# SAOUHSC_02699 – Amino acid ABC transporter substrate-binding protein in Staphylococcus aureus

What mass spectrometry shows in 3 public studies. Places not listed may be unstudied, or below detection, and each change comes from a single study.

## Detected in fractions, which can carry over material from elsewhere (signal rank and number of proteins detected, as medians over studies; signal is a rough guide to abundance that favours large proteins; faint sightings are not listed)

* cultured cells, culture medium	no. 170 of 800 (1 study)

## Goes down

* Staphylococcus aureus NCTC 8325 cells grown in B medium | sorafenib-resistant isolate (3rd) vs wild type | 1.8× (n=4)
* ciprofloxacin-sensitive Staphylococcus aureus (strain NCTC 8325 background) | A549 cell infection environment vs TSB medium | 1.9× (n=3)
* Staphylococcus aureus USA300 JE2 strains grown in Mueller-Hinton broth | monensin-resistant mutant 3 vs susceptible parent strain | 1.5× (n=2)